MCC – Colorectal mutant cancer protein in Homo sapiens

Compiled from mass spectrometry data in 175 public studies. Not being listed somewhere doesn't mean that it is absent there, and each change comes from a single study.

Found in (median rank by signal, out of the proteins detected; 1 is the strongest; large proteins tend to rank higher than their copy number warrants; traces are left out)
- interventricular septum: no. 400 of 5400 (1 study)
- NCI-H929 cells: no. 1500 of 8500 (1 study)
- D283 Med cells: no. 1900 of 9600 (1 study)
- iPSC-derived retinal pigment epithelium: no. 1900 of 7600 (1 study)
- WM239A cells: no. 1900 of 7200 (1 study)
- bone marrow plasma cells: no. 1600 of 4900 (2 studies, 1500 to 1700)
- umbilical vein endothelial cells: no. 2100 of 6500 (1 study)
- DKFZ-BT40 cells: no. 2000 of 5600 (1 study)
- MEL202 R625G-DEG cells: no. 2400 of 7900 (1 study)
- soleus muscle: no. 2100 of 5800 (1 study)
- DKFZ-BT66 cells: no. 2200 of 5700 (1 study)
- SK-MEL-28 cells: no. 3100 of 11000 (1 study)
- 92-1 cells: no. 1700 of 2900 (1 study)
- UPMD2 cells: no. 1800 of 3200 (1 study)
- cardiac organoids: no. 1900 of 3400 (1 study)
- lentoid bodies: no. 3200 of 8700 (1 study)
- bronchial epithelial cells (Homo sapiens with Severe acute respiratory syndrome coronavirus 2): no. 2600 of 5400 (1 study)
- left ventricle: no. 2500 of 5000 (3 studies, 2200 to 2800)
- heart left ventricle: no. 2600 of 5300 (2 studies, 1100 to 4100)
- SCaBER cells: no. 2700 of 5400 (1 study)
- U251 cells: no. 2700 of 5400 (3 studies, 1100 to 2800)
- SK-MEL-2 cells: no. 3000 of 6600 (1 study)
- bronchial epithelial cells (Homo sapiens with Severe acute respiratory syndrome-related coronavirus): no. 2800 of 5400 (1 study)
- right atrium: no. 2800 of 5300 (1 study)
- dental pulp stem cells: no. 2500 of 4400 (1 study)
- hepatocytes: no. 2800 of 5200 (2 studies, 2200 to 3300)
- dermal microvascular endothelial cells: no. 3100 of 6500 (1 study)
- bronchial epithelial cells: no. 2800 of 5500 (1 study)
- cardiac endothelial cells: no. 3600 of 8400 (1 study)
- MM.1S cells: no. 3200 of 6800 (5 studies, 2300 to 3700)
- embryoid bodies: no. 2700 of 4700 (1 study)
- aortic smooth muscle cells: no. 2800 of 5300 (1 study)
- liver sinusoidal endothelial cells: no. 3300 of 6800 (1 study)
- SW480 cells: no. 3500 of 7700 (2 studies, 2500 to 4500)
- SW620 cells: no. 3300 of 6800 (1 study)
- medulloblastoma: no. 3700 of 8200 (1 study)
- medulloblastoma tumor: no. 3700 of 8300 (1 study)
- KMS-34 cells: no. 2900 of 4700 (1 study)
- blood outgrowth endothelial cells: no. 3900 of 8300 (1 study)
- synovial membrane: no. 3500 of 7000 (1 study)
- cerebral organoids: no. 3300 of 6100 (1 study)
- OV81.2 cells: no. 3600 of 7200 (1 study)
- SK-N-BE(2) cells: no. 3300 of 6000 (1 study)
- MDA-MB-231 cells: no. 3200 of 5600 (4 studies, 2200 to 5500)
- left atrium: no. 3200 of 5300 (1 study)
- coronary artery smooth muscle cells: no. 2800 of 4000 (1 study)
- glioma stem cells: no. 4000 of 8500 (2 studies, 3500 to 4600)
- cultured breast cell line: no. 3700 of 6900 (1 study)
- COR-L24 cells: no. 4100 of 8500 (1 study)
- BE(2)-C cells: no. 3900 of 7400 (1 study)
- prefrontal cortex: no. 4200 of 8500 (1 study)
- HCT116 cells: no. 4000 of 7800 (7 studies, 3400 to 5800)
- iPSC-derived midbrain progenitor cells: no. 3800 of 6700 (1 study)
- aortic endothelial cells: no. 4300 of 8600 (1 study)
- MCF-7 cells: no. 3800 of 6600 (3 studies, 3400 to 5300)
- liver: no. 3900 of 6700 (2 studies, 3400 to 4300)
- choroid plexus organoids: no. 3700 of 6300 (1 study)
- liver endothelial cells: no. 4400 of 8400 (1 study)
- kidney endothelial cells: no. 4400 of 8500 (1 study)
- HEK293T cells: no. 3900 of 6800 (4 studies, 1700 to 6700)
- colon goblet cells: no. 3900 of 6800 (1 study)
- peripheral blood leukemia cells: no. 3600 of 5600 (1 study)
- melanoma cells: no. 4200 of 7400 (1 study)
- endothelial colony forming cells: no. 4400 of 8300 (1 study)
- Huh7 cells: no. 4600 of 9000 (4 studies, 3200 to 4700)
- JJN-3 cells: no. 4500 of 8400 (1 study)
- induced neurons: no. 4200 of 7600 (3 studies, 4200 to 5200)
- 1321N1 cells: no. 5100 of 11000 (1 study)
- HEK293 cells: no. 4600 of 8800 (6 studies, 1900 to 5400)
- A-498 cells: no. 4200 of 7400 (1 study)
- lung endothelial cells: no. 4500 of 8500 (1 study)
- A375 cells: no. 4200 of 7100 (2 studies, 3400 to 4900)
- NB1 cells: no. 4600 of 8300 (2 studies, 3100 to 6000)
- brain endothelial cells: no. 4600 of 8500 (1 study)
- brain microvascular endothelial cells: no. 3700 of 5300 (3 studies, 2100 to 4800)
- glioblastoma cells: no. 4700 of 8700 (2 studies, 3200 to 6200)
- differentiated neural progenitor cells: no. 3900 of 5900 (1 study)
- MCF10A cells: no. 4300 of 7400 (3 studies, 3000 to 5100)
- AsPC-1 cells: no. 4100 of 6700 (1 study)
- valve interstitial cells: no. 4400 of 7600 (1 study)
- hepatic stellate cells: no. 4100 of 6400 (1 study)
- HUVEC: no. 4400 of 7500 (4 studies, 2400 to 5200)
- BT-549 cells: no. 4500 of 7500 (1 study)
- Huh7 cells (Homo sapiens with Severe acute respiratory syndrome coronavirus 2): no. 4600 of 7600 (1 study)
- iPSC-derived macrophages: no. 4500 of 7200 (2 studies, 3700 to 5300)
- Mast97 cells: no. 5000 of 8700 (1 study)
- placenta barrier model: no. 4500 of 7000 (1 study)
- 293T cells: no. 4700 of 7600 (1 study)
- 293T cells (Homo sapiens with Severe acute respiratory syndrome coronavirus 2): no. 4700 of 7600 (1 study)
- MD55A3 cells: no. 4700 of 7700 (1 study)
- skin organoid epidermis: no. 4500 of 7100 (1 study)
- U-87 MG cells: no. 4800 of 7900 (2 studies, 4600 to 5000)
- iPSC-derived cardiomyocytes: no. 4400 of 6500 (3 studies, 4000 to 6400)
- HFFF-TERT fibroblasts (Homo sapiens with human cytomegalovirus): no. 4700 of 7300 (1 study)
- white matter: no. 4600 of 6900 (1 study)
- SH-SY5Y cells: no. 5200 of 8700 (5 studies, 3300 to 6700)
- mesenchymal stem cells: no. 4600 of 6800 (1 study)
- embryonic stem cells: no. 5400 of 9000 (1 study)
- HaCaT cells: no. 5200 of 8400 (3 studies, 4400 to 5200)
- transplanted colon organoids: no. 4600 of 6700 (1 study)
- colon organoids: no. 4900 of 7500 (1 study)
- retinal pigment epithelium: no. 4800 of 7100 (1 study)
- KCNR cells: no. 5300 of 8700 (1 study)
- induced pluripotent stem cells: no. 5100 of 7600 (2 studies, 4600 to 5600)
- MAST109 cells: no. 5600 of 8700 (1 study)
- A549 cells: no. 5400 of 8100 (3 studies, 5000 to 6500)
- iPSC-derived astrocytes (Homo sapiens with JC polyomavirus): no. 5200 of 7600 (1 study)
- A431 cells: no. 5400 of 7900 (1 study)
- KYSE-270 cells: no. 5500 of 8300 (1 study)
- kidney tubular epithelial cells: no. 5800 of 9200 (1 study)
- ARPE-19 cells: no. 5500 of 8300 (1 study)
- foreskin fibroblasts: no. 5800 of 9000 (1 study)
- U2OS cells: no. 5800 of 8800 (2 studies, 5100 to 6400)
- MDA-MB-468 cells: no. 6500 of 11000 (1 study)
- Flp-In T-REx 293 cells: no. 5700 of 8300 (1 study)
- Merkel cell carcinoma xenograft tumor (Homo sapiens with Mus musculus): no. 6500 of 11000 (1 study)
- HT-1080 cells: no. 5900 of 8900 (1 study)
- head and neck squamous cell carcinoma tumor: no. 6100 of 9200 (1 study)
- LS180 cells: no. 6700 of 11000 (1 study)
- T-REx-293 cells: no. 6200 of 8900 (1 study)

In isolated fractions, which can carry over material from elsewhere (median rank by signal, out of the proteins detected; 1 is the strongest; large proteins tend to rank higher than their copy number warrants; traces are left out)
- plasma cells, cell surface: no. 640 of 3500 (1 study)
- NB-EBC1 cells, plasma membrane: no. 1400 of 5000 (1 study)

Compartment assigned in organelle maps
- nucleus: NCI-H1568 cells
- cytosol: NCI-H2009 cells
- centrosome: HEK293 cells

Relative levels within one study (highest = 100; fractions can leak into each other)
- pleura cancer cell lines 100, soft tissue cancer cell lines 63, thyroid cancer cells 56, skin cancer cell lines 51, down to kidney cancer cell lines 20
- HCC1937 cells 100, HCC70 cells 70, HCC1187 cells 69, HCC1954 cells 49, down to SK-BR-3 cells 31
- HCC38 cells 100, MDA-MB-157 cells 59, SUM149PT cells 55, MCF7 cells 43, down to CAL-51 cells 30
- MDA-MB-453 cells 100, HCC1937 cells 85, MDA-MB-468 cells 76, MDA-MB-231 cells 53, down to BT-549 cells 34
- TALL-104 cells 100, MOLT-16 cells 62, MOLT-17 cells 48, CCRF-HSB-2 cells 43, down to DND-41 cells 7
- COR-L24 cells 100, KYSE-270 cells 32, TT cells 14
- SK-MEL-2 cells 100, A431 cells 47, SK-MEL-147 cells 37, LPS141 cells 30, down to NCI-H2030 cells 9
- fractions of MDA-MB-231 cells: large extracellular vesicles 100

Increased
- 6 Gy irradiation (48 h) vs untreated, in PBRM1 knockout cells [human 1BR3-hTERT immortalized fibroblasts]: 1.7-fold (n=2)
- vemurafenib (24 h) vs untreated [human A375 melanoma cells]: 1.9-fold (n=3)
- tazemetostat vs DMSO, wild-type HIV-1 infection [human CD4+ T cells infected in vitro with wild-type HIV-1]: 3.4-fold (n=6)
- embryoid bodies vs iPSCs [embryoid bodies differentiated from human hi12 iPSCs vs human hi12 induced pluripotent stem cells]: 2.2-fold (n=3)
- toxic epidermal necrolysis vs healthy skin [pan-cytokeratin-positive keratinocytes laser-microdissected from FFPE skin biopsies of people]: 4.2-fold (n=5)
- gefitinib-resistant HCC827/GR vs parental HCC827 [human HCC827 lung adenocarcinoma cells]: quantified only in GR resistant (n=3)
- COX6B1 knockout vs wild type [human HEK293 cells]: 1.6-fold (n=3)
- MLN4924 (2 µM, 24 h) vs DMSO [human HEK293T cells]: 2.4-fold (n=3)
- HNF4A DNA-binding domain deletion vs wild type, at day 9 [hepatic progenitor cells (day 9 of differentiation) derived from human embryonic stem cells]: 2.2-fold (n=4)
- HNF4A SUMO consensus motif mutant (K365R, D367A) vs wild type, at day 9 [hepatic progenitor cells (day 9 of differentiation) derived from human embryonic stem cells]: 2.1-fold (n=4)
- Inflachromene (5 days) vs untreated [proliferative early-passage human IMR90 lung fibroblasts]: 2.2-fold (n=3)
- DMAG-17 (3 days) vs untreated [proliferative early-passage human IMR90 lung fibroblasts]: 2.5-fold (n=3)
- serum starvation (0.01% FBS, 1 day) vs complete medium [proliferative early-passage human IMR90 lung fibroblasts]: 2.9-fold (n=3)
- Ngn2-induced neurons (18 days) vs hiPSCs [human hiPSC-derived Ngn2-induced neurons vs human hiPSCs]: 3.4-fold (n=2)
- day 1 vs day 0 of neuronal differentiation [H9 human embryonic stem cells differentiating into induced neurons by NGN2 induction]: 1.8-fold (n=2)
- day 2 vs day 0 of neuronal differentiation [H9 human embryonic stem cells differentiating into induced neurons by NGN2 induction]: 3.1-fold (n=2)
- day 4 vs day 0 of neuronal differentiation [H9 human embryonic stem cells differentiating into induced neurons by NGN2 induction]: 2.3-fold (n=2)
- day 6 vs day 0 of neuronal differentiation [H9 human embryonic stem cells differentiating into induced neurons by NGN2 induction]: 1.9-fold (n=2); this study has 3 more such comparisons
- day 7 of neuronal induction vs undifferentiated iPSCs [human iPSC-derived cells carrying doxycycline-inducible NGN2, cultured feeder-free]: 2.2-fold (n=3)
- passage 0 vs day 17 of differentiation [human induced pluripotent stem cells differentiated into keratinocytes in culture]: 2.7-fold (n=5)
- day 3 of neuronal differentiation vs undifferentiated iPSCs [human KOLF2.1J iPSCs differentiated into neurons in culture]: 2.1-fold (n=5)
- day 7 of neuronal differentiation vs undifferentiated iPSCs [human KOLF2.1J iPSCs differentiated into neurons in culture]: 1.8-fold (n=5)
- day 3 vs day 0 of doxycycline-induced NGN3 differentiation [human NGN3-inducible iPSC-derived neurons (NGN3m line) differentiated in culture]: quantified only in Day 3 (n=3)
- day 4 of differentiation vs day 0 iPSCs [human Ff-I01 iPSCs differentiated into hepatocyte-like cells in 2D culture]: 7.3-fold (n=2)
- day 7 of differentiation vs day 0 iPSCs [human Ff-I01 iPSCs differentiated into hepatocyte-like cells in 2D culture]: 5.1-fold (n=3)
- day 9 of differentiation vs day 0 iPSCs [human Ff-I01 iPSCs differentiated into hepatocyte-like cells in 2D culture]: 5.5-fold (n=3)
- day 11 of differentiation vs day 0 iPSCs [human Ff-I01 iPSCs differentiated into hepatocyte-like cells in 2D culture]: 4.4-fold (n=3)
- day 13 of differentiation vs day 0 iPSCs [human Ff-I01 iPSCs differentiated into hepatocyte-like cells in 2D culture]: 3.2-fold (n=3)
- erdafitinib-resistant vs parental [human JMSU1 bladder cancer cells]: 2.7-fold (n=3)
- squamous cell carcinoma vs adenocarcinoma [early-stage non-small cell lung cancer tumours]: 1.4-fold (n=32)
- retinoic acid in 10% FBS for 6 days vs undifferentiated [human SH-SY5Y neuroblastoma cells]: 2.2-fold (n=3)
- retinoic acid in 3% FBS for 6 days vs undifferentiated [human SH-SY5Y neuroblastoma cells]: 2.2-fold (n=3)
- early-onset Alzheimer's disease vs age-matched cognitively unimpaired younger controls [post-mortem middle temporal lobe grey matter from human donors]: 1.6-fold (n=11)
- Nutlin-3a (24 h) vs DMSO, in parental cells [human U2OS osteosarcoma cells]: 2.1-fold (n=10)
- Nutlin-3a (24 h) vs DMSO, in RFX7 knock-out cells [human U2OS osteosarcoma cells]: 1.7-fold (n=10)

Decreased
- 22Rv1 prostate cancer cells vs benign RWPE-1 cells, both in MEM [human 22Rv1 prostate cancer cells vs human RWPE-1 benign prostate epithelial cells]: quantified only in RWPE-1 MEM (n=3)
- osteogenic induction for 14 days vs growth medium (day 0), mock control cells [human ASC/TERT1 adipose-derived mesenchymal stem cells carrying an empty vector]: 3.5-fold (n=3)
- 1% O2 vs 20% O2 for 7 days [primary human coronary artery endothelial cells cultured for 7 days]: 1.5-fold (n=5)
- iPSC 201B7 vs parental dermal fibroblasts [human induced pluripotent stem cells 201B7 vs human dermal fibroblasts HDF1388 in culture]: 2.2-fold (n=3)
- JC polyomavirus infection (day 21) vs mock infection [small extracellular vesicles from the supernatant of human iPSC-derived astrocytes]: 1.8-fold (n=4)
- JC polyomavirus infection (day 28) vs mock infection [small extracellular vesicles from the supernatant of human iPSC-derived astrocytes]: 3.2-fold (n=4)
- day 60 vs day 5 of maturation, wild type [human iPSC-derived cardiomyocytes]: 5.7-fold (n=3)
- day 21 of neuronal differentiation vs undifferentiated iPSCs [human KOLF2.1J iPSCs differentiated into neurons in culture]: 1.7-fold (n=5)
- day 28 of neuronal differentiation vs undifferentiated iPSCs [human KOLF2.1J iPSCs differentiated into neurons in culture]: 1.7-fold (n=5)
- chronic BRAF-inhibitor resistant vs parental, both DMSO-treated [human K029A melanoma cells]: 2.6-fold (n=3)
- hepatocellular carcinoma tumor vs adjacent non-tumor tissue [liver tissue from patients with hepatocellular carcinoma]: 1.8-fold (n=124)
- LNCaP prostate cancer cells vs benign RWPE-1 cells, both in MEM [human LNCaP prostate cancer cells vs human RWPE-1 benign prostate epithelial cells]: quantified only in RWPE-1 MEM (n=3)
- dexamethasone vs solvent control [human MM1.S multiple myeloma cells]: 1.7-fold (n=4)
- dexamethasone plus spironolactone 10 µM vs solvent control [human MM1.S multiple myeloma cells]: 1.8-fold (n=4)
- day 8 vs day 0 of neuronal induction, 2D culture [human ReNcell neural stem cells differentiated into neurons]: 1.3-fold (n=2)
- 4 days vs 0 min of differentiation [human pluripotent stem cells differentiating into cerebral organoids]: 2.3-fold (n=4)
- 8 days vs 0 min of differentiation [human pluripotent stem cells differentiating into cerebral organoids]: 2-fold (n=4)
- 10 µM ALGERNON (72 h) vs untreated [human U251 glioblastoma cells]: 1.8-fold (n=3)
- temozolomide for 6 days vs untreated [human U251 glioblastoma cells under continuous temozolomide treatment]: 1.8-fold (n=5)
- temozolomide for 21 days vs untreated [human U251 glioblastoma cells under continuous temozolomide treatment]: 1.7-fold (n=5)
- TBXT-inhibiting DARPin D4 vs control DARPin E3_5, both with non-targeting sgRNA [human UM-Chor1 chordoma cells expressing Cas9]: 1.7-fold (n=3)
- TBXT-inhibiting DARPin D4 vs control DARPin E3_5, both with IGFBP3 knockout [human UM-Chor1 chordoma cells expressing Cas9]: 1.9-fold (n=3)

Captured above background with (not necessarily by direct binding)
- EGFP-MAST1 truncation mast27 pull-down vs EGFP alone [GFP-Trap pull-downs from human HEK293 cells overexpressing EGFP-tagged constructs]: 44-fold (n=3)
- EGFP-MAST1 truncation mast116 pull-down vs EGFP alone [GFP-Trap pull-downs from human HEK293 cells overexpressing EGFP-tagged constructs]: 36-fold (n=3)
- EGFP-MAST1 truncation mast168 pull-down vs EGFP alone [GFP-Trap pull-downs from human HEK293 cells overexpressing EGFP-tagged constructs]: 41-fold (n=3)
- FLAG-SCRIB pull-down vs control pull-down [anti-FLAG pull-downs from human HEK293T cells]: quantified only in SCRIB bait (n=9)
- PRICKLE2 miniTurboID vs miniTurboID alone [streptavidin pull-downs of biotinylated proteins from human HEK293 T-REx cells expressing miniTurboID-V5]: 79-fold (n=5)
- PRICKLE3 miniTurboID vs miniTurboID alone [streptavidin pull-downs of biotinylated proteins from human HEK293 T-REx cells expressing miniTurboID-V5]: 10-fold (n=5)
- TYK2-TurboID vs TurboID-GFP-NES, no IFN-α2 [streptavidin pull-downs of biotinylated proteins from human MRC-5/hTERT lung fibroblasts expressing TurboID fusions]: 2.3-fold (n=3)

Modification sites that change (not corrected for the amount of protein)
- S118 phosphorylation (P23508): LB-100 (4 µM, 12 h) vs untreated [human SW-480 colorectal adenocarcinoma cells]: 2.1-fold lower (n=4)
- S118 phosphorylation (P23508): 10 µM ALGERNON (72 h) vs untreated [human U251 glioblastoma cells]: 2.1-fold lower (n=4)
- S120 phosphorylation (P23508): LB-100 (4 µM, 12 h) vs untreated [human SW-480 colorectal adenocarcinoma cells]: 1.7-fold lower (n=4)
- S120 phosphorylation (P23508): 10 µM L41 (72 h) vs untreated [human U251 glioblastoma cells]: 1.9-fold higher (n=4)
- S120 phosphorylation (P23508): 10 µM ALGERNON (72 h) vs untreated [human U251 glioblastoma cells]: 1.9-fold lower (n=4)
- S199 phosphorylation (P23508): Prostetin (250 nM, 1 h) vs DMSO, both stimulated with bFGF [human D425 medulloblastoma cells]: 1.8-fold lower (n=3)
- S199 phosphorylation (P23508): 100 nM trametinib (2 h) vs DMSO [human WM239a melanoma cells stably transfected with empty vector]: 48-fold lower (n=4)
- S294 phosphorylation (P23508): MRTX1257 (24 h) vs DMSO [human NCI-H358 lung cancer cells]: 1.5-fold higher (n=4)
- S294 phosphorylation (P23508): 10% serum (10 min) vs untreated [human HaCaT cells]: 1.5-fold lower (n=4)
- S294 phosphorylation (P23508): Salmonella infection (30 min) vs uninfected [human HCT116 cells]: 1.9-fold lower (n=3)
- S294 phosphorylation (P23508): USP7 inhibitor (4 h) vs untreated [human retinal pigment epithelial cells]: 1.4-fold higher (n=2)
- S294 phosphorylation (P23508): 4 days vs 0 min of differentiation [human pluripotent stem cells differentiating into cerebral organoids]: 1.9-fold lower (n=4)
- S294 phosphorylation (P23508): 8 days vs 0 min of differentiation [human pluripotent stem cells differentiating into cerebral organoids]: 1.6-fold lower (n=4)
- S317 phosphorylation (P23508): 10% serum (10 min) vs untreated [human HaCaT cells]: 42-fold lower (n=4)
- S681 phosphorylation (P23508): Prostetin (250 nM, 1 h) vs DMSO, both stimulated with bFGF [human D425 medulloblastoma cells]: 2.1-fold lower (n=3)
- S702 phosphorylation (P23508): 10% serum (10 min) vs untreated [human cardiac myocytes (HCM) in culture]: 2.4-fold lower (n=4)
- S702 phosphorylation (P23508): 10% serum (10 min) vs untreated [human HaCaT cells]: 4-fold lower (n=4)
- S702 and/or S706 phosphorylation (P23508): 10 µM ALGERNON (72 h) vs untreated [human U251 glioblastoma cells]: 2.4-fold lower (n=4)
- S702 and/or S706 phosphorylation (P23508): DYRK1A knockdown (doxycycline 72 h) vs same cells without doxycycline [human U251 glioblastoma cells carrying doxycycline-inducible shRNA]: 1.7-fold lower (n=4)
- S828 phosphorylation (P23508): Salmonella infection (30 min) vs uninfected [human HCT116 cells]: 1.9-fold higher (n=3)
- S828 phosphorylation (P23508): Salmonella infection (2 h) vs uninfected [human HCT116 cells]: 2.2-fold higher (n=3)
- S828 phosphorylation (P23508): 10 µM ALGERNON (72 h) vs untreated [human U251 glioblastoma cells]: 2-fold lower (n=4)